== Mouse NSC-34 nuclear proteins captured by Malat1 fragment 1 versus a control RNA ==

Malat1 is an abundant, highly conserved long non-coding RNA that is found mostly in the nucleus. Here the first of 14 consecutive 500-nucleotide segments of mouse Malat1, counted from the 5′ end, was made in vitro with a biotin-binding aptamer tag. It was fixed to streptavidin beads and incubated with nuclear extract from NSC-34, a mouse motor-neuron-like cell line. Proteins that bound were compared with those captured by an unrelated control RNA, using light and heavy dimethyl labels with a label swap.

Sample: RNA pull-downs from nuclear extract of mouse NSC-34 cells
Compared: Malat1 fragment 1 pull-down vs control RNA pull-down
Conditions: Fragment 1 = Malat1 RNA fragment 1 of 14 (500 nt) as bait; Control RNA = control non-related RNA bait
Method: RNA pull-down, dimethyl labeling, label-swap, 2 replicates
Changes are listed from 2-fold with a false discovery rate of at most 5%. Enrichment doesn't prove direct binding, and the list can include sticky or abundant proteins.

Of 680 proteins tested, 3 were enriched.

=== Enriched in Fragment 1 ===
Double-stranded RNA-specific editase 1 (Adarb1) [Q91ZS8]: 2.5-fold, 2/2 agree
Heterogeneous nuclear ribonucleoproteins A2/B1 (Hnrnpa2b1) [O88569]: 2.3-fold, 2/2 agree
Double-stranded RNA-specific adenosine deaminase (Adar) [Q99MU3]: 2.1-fold, 2/2 agree

The enriched proteins are the RNA-editing enzymes ADAR1 (Adar) and ADAR2 (Adarb1), both of which bind double-stranded RNA, together with hnRNP A2/B1. Binding was measured in extract, so it shows what this segment can bind rather than what it binds in the cell.